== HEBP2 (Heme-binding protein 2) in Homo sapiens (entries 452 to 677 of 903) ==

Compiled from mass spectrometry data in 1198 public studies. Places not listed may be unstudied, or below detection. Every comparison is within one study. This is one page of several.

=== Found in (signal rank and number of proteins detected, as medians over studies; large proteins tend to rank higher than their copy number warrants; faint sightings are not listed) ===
NCH82 cells: no. 1500 of 2600 (1 study)
BT40 cells: no. 2000 of 4600 (1 study)
Caco-2 cells (Homo sapiens with Severe acute respiratory syndrome coronavirus 2): no. 2100 of 5100 (4 studies, 1800 to 2500)
SNU-C5 cells: no. 2600 of 8000 (1 study)
blood platelets: no. 1300 of 1900 (3 studies, 830 to 2700)
low-grade serous ovarian cancer cells: no. 1700 of 3400 (1 study)
bone marrow stromal cells: no. 1600 of 2800 (2 studies, 880 to 2200)
hippocampal graft (Homo sapiens with Mus musculus): no. 2600 of 7600 (1 study)
H1792 cells: no. 1600 of 2900 (1 study)
Calu-3 cells: no. 2500 of 7400 (2 studies, 1900 to 3200)
GAMG cells: no. 2500 of 7000 (2 studies, 2200 to 2800)
iPSC-derived endothelial cells: no. 2400 of 6700 (1 study)
ERα-CALUX cells: no. 2000 of 4700 (1 study)
Ishikawa cells: no. 2200 of 5400 (2 studies, 900 to 3500)
CFPAC-1 cells: no. 1400 of 2100 (1 study)
bronchial epithelial cells: no. 1800 of 3700 (3 studies, 1200 to 1900)
meninges: no. 1600 of 2800 (2 studies, 1400 to 1700)
HPDE cells: no. 1500 of 2500 (1 study)
macrophages: no. 1900 of 3900 (1 study)
lymphoma cell lines: no. 2900 of 9100 (1 study)
293T cells: no. 2200 of 5400 (2 studies, 1500 to 2900)
HPAF-II cells: no. 1900 of 3800 (2 studies, 1500 to 2200)
MDA-MB-231-LM2 cells: no. 2300 of 5600 (1 study)
SUM159PT cells: no. 2300 of 5600 (5 studies, 1700 to 3600)
kidney tubules: no. 2100 of 5000 (1 study)
SW480 cells: no. 2700 of 7900 (5 studies, 890 to 3200)
U-87 MG cells: no. 2600 of 7400 (3 studies, 1500 to 4000)
induced pluripotent stem cells: no. 2700 of 7700 (13 studies, middle half 2100 to 3100)
mature monocyte-derived dendritic cells (Homo sapiens with human herpesvirus 1): no. 1900 of 3800 (1 study)
peripheral blood leukemia cells: no. 2300 of 5600 (3 studies, 2200 to 3300)
A549 cells (Homo sapiens with Influenza B virus): no. 2200 of 5300 (1 study)
pleura: no. 2300 of 5500 (1 study)
A549 cells (Homo sapiens with Influenza A virus): no. 2600 of 7100 (4 studies, 2300 to 5700)
MDA-MB-231 cells: no. 2100 of 4900 (27 studies, middle half 1800 to 2500)
HAP1 cells: no. 2600 of 7100 (10 studies, middle half 2100 to 2900)
fibroblasts: no. 2300 of 5700 (4 studies, 1400 to 4100)
cancer cell lines: no. 2500 of 6600 (1 study)
HEL cells: no. 2300 of 5500 (1 study)
kidney tubular epithelial cells: no. 3000 of 9200 (1 study)
bone marrow mesenchymal progenitor cells: no. 1800 of 3500 (1 study)
SCC13 cells: no. 2000 of 4400 (1 study)
Huh7 cells (Homo sapiens with MERS coronavirus): no. 2600 of 6900 (1 study)
colon goblet cells: no. 2600 of 6800 (1 study)
HFFF-TERT fibroblasts: no. 2600 of 6900 (2 studies, 2400 to 2700)
brainstem: no. 2000 of 4000 (1 study)
COR-L24 cells: no. 2900 of 8500 (1 study)
Tig120 fibroblasts: no. 1800 of 3500 (1 study)
NIH:OVCAR-3 cells: no. 2200 of 4900 (1 study)
HCT116 cells: no. 2400 of 5700 (27 studies, middle half 1900 to 3400)
JHOC-5 cells: no. 2600 of 6900 (2 studies, 2100 to 3100)
Purkinje cells: no. 1800 of 3400 (1 study)
NCI-H838 cells: no. 1800 of 3100 (1 study)
ABC-1 cells: no. 1800 of 3300 (1 study)
MM.1S cells: no. 2700 of 7000 (3 studies, 1800 to 3000)
differentiated neurons: no. 1800 of 3200 (1 study)
dermal lymphatic endothelial cells: no. 2200 of 4600 (1 study)
OVCAR-8 cells: no. 2500 of 6300 (2 studies, 1900 to 3200)
HFFF-TERT fibroblasts (Homo sapiens with Vaccinia virus): no. 2700 of 6900 (2 studies, 2600 to 2800)
PC-3 cells: no. 2400 of 5800 (10 studies, middle half 2300 to 2600)
ovarian carcinoma: no. 2100 of 4400 (1 study)
iPSC-derived retinal pigment epithelium: no. 2800 of 7600 (1 study)
glioblastoma tumor: no. 1800 of 3100 (1 study)
white matter: no. 2300 of 5200 (2 studies, 1400 to 3300)
astrocytes (Homo sapiens with Severe acute respiratory syndrome coronavirus 2): no. 2400 of 5600 (1 study)
pelvis: no. 2400 of 5400 (1 study)
OCI-Ly1 cells: no. 2900 of 7900 (1 study)
cerebral cortex: no. 2400 of 5500 (4 studies, 2000 to 3000)
SK-N-BE(2) cells: no. 2700 of 6600 (2 studies, 1600 to 3700)
differentiated neural progenitor cells: no. 2500 of 5900 (1 study)
OE19 cells: no. 1900 of 3200 (1 study)
293T cells (Homo sapiens with Severe acute respiratory syndrome coronavirus 2): no. 2900 of 7600 (1 study)
SiHa cells (Homo sapiens with Human papillomavirus type 16): no. 2100 of 3900 (1 study)
A549 cells: no. 2700 of 6500 (24 studies, middle half 2300 to 3300)
A431/CCKBR cells: no. 2000 of 3500 (1 study)
RPTEC/TERT1 cells: no. 2100 of 4000 (1 study)
iPSC-derived cardiomyocyte differentiation culture: no. 2200 of 4400 (1 study)
MOLT-4 cells: no. 2600 of 6100 (1 study)
platelets: no. 2000 of 3500 (3 studies, 1000 to 2000)
fibroblasts (Homo sapiens with human cytomegalovirus): no. 2700 of 6600 (1 study)
Hs 766T cells: no. 1700 of 2700 (1 study)
CaOV3 cells: no. 2400 of 5000 (1 study)
SH-SY5Y cells: no. 2900 of 7500 (5 studies, 1900 to 3800)
BE(2)-C cells: no. 2500 of 5400 (2 studies, 2100 to 2800)
HPAC cells: no. 1700 of 2400 (3 studies, 1300 to 2600)
SNU-423 cells: no. 2800 of 6600 (1 study)
HepaRG cells: no. 1600 of 2400 (1 study)
NCI-H929 cells: no. 3100 of 8500 (1 study)
JeKo-1 cells: no. 2500 of 5500 (1 study)
skull bone marrow: no. 2200 of 4300 (1 study)
143B cells: no. 2300 of 4500 (1 study)
ileum: no. 2000 of 3500 (1 study)
spleen: no. 1900 of 3200 (1 study)
MEG-01 cells: no. 2900 of 7300 (2 studies, 2800 to 3000)
HT-1080 cells: no. 2800 of 6600 (4 studies, 1600 to 4000)
cardiac fibroblasts: no. 2200 of 3900 (1 study)
OECM-1 cells: no. 2800 of 6700 (1 study)
RPMI-8226 cells: no. 2700 of 6200 (2 studies, 2500 to 2900)
bile duct: no. 2400 of 4600 (1 study)
urothelial cells: no. 3000 of 7500 (1 study)
temporal artery: no. 2300 of 4200 (1 study)
urothelial cells (Homo sapiens with BK polyomavirus): no. 3000 of 7500 (1 study)
foreskin fibroblasts: no. 1900 of 3000 (3 studies, 1200 to 2300)
lung microvascular endothelial cells: no. 2400 of 4600 (1 study)
frontal lobe: no. 1900 of 3000 (1 study)
OMM2.5 cells: no. 2000 of 3400 (1 study)
HL-60 cells: no. 2600 of 5600 (2 studies, 2400 to 2800)
olfactory mucosa: no. 2000 of 3300 (1 study)
peripheral blood AML blasts: no. 2600 of 5500 (1 study)
LPS141 cells: no. 3200 of 8200 (1 study)
Huh7 cells (Homo sapiens with Severe acute respiratory syndrome coronavirus 2): no. 2700 of 5900 (2 studies, 2000 to 3500)
neural stem cells: no. 3200 of 8400 (2 studies, 2600 to 3900)
KMS-34 cells: no. 2400 of 4700 (1 study)
brain organoids (Homo sapiens with Oropouche virus): no. 2600 of 5200 (1 study)
glioma stem cells: no. 3300 of 8500 (2 studies, 2600 to 4000)
NCI-H1975 cells: no. 2700 of 5500 (2 studies, 1900 to 3400)
astrocytes (Homo sapiens with Human immunodeficiency virus 1 with Severe acute respiratory syndrome coronavirus 2): no. 2700 of 5600 (1 study)
pancreatic tumor epithelium: no. 2000 of 3200 (1 study)
melanoma: no. 3100 of 7300 (3 studies, 1400 to 3400)
glioblastoma cells: no. 3100 of 7200 (3 studies, 1500 to 3200)
Patu-T cells: no. 1900 of 2800 (1 study)
colon organoids: no. 2100 of 3300 (3 studies, 1200 to 5000)
ChiPS4 cells: no. 2300 of 3900 (1 study)
MIA PaCa-2 cells: no. 2900 of 6100 (7 studies, 1800 to 3800)
HD-MB03 cells: no. 2400 of 4300 (2 studies, 1800 to 3000)
A549-hACE2 cells: no. 3000 of 6700 (1 study)
SK-MEL-147 cells: no. 3300 of 8000 (1 study)
HPNE cells: no. 2600 of 4900 (1 study)
EGI-1 cells: no. 2800 of 5800 (1 study)
Huh7 cells: no. 3200 of 7500 (8 studies, middle half 2200 to 3600)
premotor cortex: no. 2200 of 3700 (1 study)
granulosa cells: no. 2500 of 4600 (3 studies, 2200 to 3200)
A549-hACE2 cells (Homo sapiens with Severe acute respiratory syndrome coronavirus 2): no. 3000 of 6700 (1 study)
cardiac organoids: no. 2700 of 5200 (2 studies, 2400 to 3000)
diffuse intrinsic pontine glioma cells: no. 2400 of 4100 (1 study)
bone marrow mesenchymal stem cells: no. 2800 of 5500 (2 studies, 1000 to 4500)
KG-1 cells: no. 2900 of 6000 (1 study)
Panc 10.05 cells: no. 2800 of 5500 (1 study)
stem cell-derived cardiomyocyte aggregates: no. 2400 of 4000 (1 study)
cardiac microtissue: no. 2200 of 3300 (1 study)
hippocampus: no. 2400 of 4100 (2 studies, 2200 to 2700)
HMEC-1 cells: no. 2200 of 3300 (1 study)
ARPE-19 cells: no. 3100 of 6600 (2 studies, 1700 to 4400)
Huh7 cells (Homo sapiens with SARS coronavirus): no. 3100 of 6500 (1 study)
KURAMOCHI cells: no. 2700 of 5100 (1 study)
ES-2 cells: no. 2700 of 4800 (1 study)
HSB-2 cells: no. 2200 of 3300 (1 study)
RKO cells: no. 3200 of 7000 (5 studies, 1400 to 3900)
H9 embryonic stem cells: no. 2600 of 4600 (1 study)
placenta barrier model: no. 3200 of 7000 (1 study)
2-cell embryo: no. 3000 of 6100 (1 study)
liver spheroids: no. 3000 of 5900 (1 study)
SeAx cells: no. 2300 of 3500 (1 study)
A1847 cells: no. 2600 of 4400 (1 study)
HFFF-TERT fibroblasts (Homo sapiens with Human betaherpesvirus 5): no. 3300 of 7000 (2 studies, 3100 to 3400)
UT-7 cells: no. 3000 of 5900 (1 study)
MO3.13 cells: no. 2200 of 3200 (1 study)
cultured cancer cells: no. 3600 of 8300 (1 study)
HK-2 cells (Homo sapiens with Severe acute respiratory syndrome coronavirus 2): no. 2600 of 4300 (1 study)
intermediate monocytes: no. 2500 of 4100 (1 study)
naive pluripotent stem cells: no. 2600 of 4300 (1 study)
NT2-D1 cells: no. 2700 of 4800 (1 study)
SK-N-SH cells (Homo sapiens with Severe acute respiratory syndrome coronavirus 2): no. 2700 of 4600 (1 study)
HEL92.1.7 cells: no. 3000 of 5800 (1 study)
PLB-985 cells: no. 3000 of 5900 (1 study)
PNT1A cells: no. 2900 of 5300 (1 study)
NALM-6 cells: no. 3600 of 8100 (1 study)
SD-1 cells: no. 3000 of 5700 (1 study)
A549-ACE2 cells (Homo sapiens with Severe acute respiratory syndrome coronavirus 2): no. 3000 of 5700 (3 studies, 1800 to 3000)
WM239A cells: no. 3400 of 7200 (1 study)
craniopharyngioma: no. 2400 of 3600 (1 study)
pluripotent stem cell-derived neurons: no. 2600 of 4100 (1 study)
glioblastoma stem cells: no. 2300 of 3400 (1 study)
LX-2 cells: no. 3400 of 7300 (2 studies, 3300 to 3500)
HFF-1 cells (Homo sapiens with Human betaherpesvirus 5): no. 2900 of 5100 (1 study)
KARPAS-45 cells: no. 2300 of 3400 (1 study)
A375 cells: no. 3200 of 6200 (7 studies, 1900 to 5200)
Hs 578T cells: no. 3100 of 5600 (2 studies, 2200 to 3900)
MKL-1 cells (Homo sapiens with Merkel cell polyomavirus): no. 2600 of 3900 (1 study)
HFFF2 cells (Homo sapiens with Human betaherpesvirus 5): no. 3400 of 6800 (1 study)
acute myeloid leukemia cells: no. 2700 of 4300 (1 study)
AsPC-1 cells: no. 2600 of 4000 (3 studies, 1500 to 3700)
HaCaT cells (Homo sapiens with Human alphaherpesvirus 1): no. 3100 of 5800 (1 study)
NB1 cells: no. 3800 of 8300 (2 studies, 3100 to 4500)
ML-2 cells: no. 3100 of 5800 (1 study)
LM2 cells: no. 3600 of 7400 (1 study)
SET-2 cells: no. 3300 of 5900 (1 study)
AC16 cells (Homo sapiens with Severe acute respiratory syndrome coronavirus 2): no. 2800 of 4400 (1 study)
Kasumi-1 cells: no. 2900 of 4500 (3 studies, 1700 to 3600)
midbrain organoids: no. 3400 of 6300 (1 study)
1321N1 cells: no. 4500 of 11000 (1 study)
iPSC-derived macrophages: no. 3200 of 5300 (3 studies, 2200 to 4100)
SK-N-BE(2)-C cells: no. 3000 of 4700 (1 study)
pelvis bone marrow: no. 3200 of 5500 (1 study)
transplanted colon organoids: no. 3000 of 4700 (1 study)
vertebra bone marrow: no. 3200 of 5400 (1 study)
A549 cells (Homo sapiens with Simian adenovirus Y25 with Severe acute respiratory syndrome coronavirus 2): no. 3500 of 6400 (1 study)
HCCLM3 cells: no. 3400 of 5800 (1 study)
germinal vesicle oocytes: no. 3400 of 6000 (1 study)
A549-ACE2 cells: no. 3300 of 5700 (3 studies, 1800 to 3500)
iPSC-derived neurons: no. 3800 of 7500 (4 studies, 1600 to 4100)
CD4+ CAR-T cells: no. 3200 of 5100 (1 study)
SK-MEL-28 cells: no. 4600 of 11000 (1 study)
trophectoderm-like cells: no. 4200 of 8600 (1 study)
H4 cells: no. 3300 of 5100 (1 study)
GSC456 glioblastoma stem cells: no. 3800 of 7000 (1 study)
entorhinal cortex: no. 3200 of 4800 (1 study)
HFFF-TERT fibroblasts (Homo sapiens with human cytomegalovirus): no. 3500 of 5800 (1 study)
ME-1 cells: no. 3600 of 5800 (1 study)
A375R cells: no. 3500 of 5600 (1 study)
liver sinusoidal endothelial cells: no. 3900 of 6800 (1 study)
fibroblasts (Homo sapiens with Human betaherpesvirus 5): no. 3900 of 6900 (1 study)
pluripotent stem cells: no. 3600 of 5600 (1 study)
MelJuSo cells: no. 3900 of 6700 (1 study)
Ramos cells: no. 3900 of 6600 (1 study)
embryoid bodies: no. 4100 of 7200 (1 study)
Hep3B2.1-7 cells: no. 3900 of 6600 (1 study)
fibroblasts (Homo sapiens with Murine respirovirus): no. 4100 of 7300 (1 study)
iPSC-derived neural cells: no. 4400 of 8300 (1 study)
OV81.2 cells: no. 4100 of 7200 (1 study)
AC16 cells: no. 3900 of 6500 (2 studies, 3800 to 4000)
A549-ACE2 cells (Homo sapiens with Severe acute respiratory syndrome-related coronavirus): no. 3700 of 5700 (1 study)
KBM-7 cells: no. 4400 of 7500 (1 study)
SK-N-BE(2) cells (Homo sapiens with Human alphaherpesvirus 3): no. 3800 of 5600 (1 study)
iPSC-derived cardiac cells: no. 4200 of 6800 (1 study)
LGG275 astrocytoma cells: no. 3700 of 5300 (1 study)
BLM cells: no. 4500 of 7700 (1 study)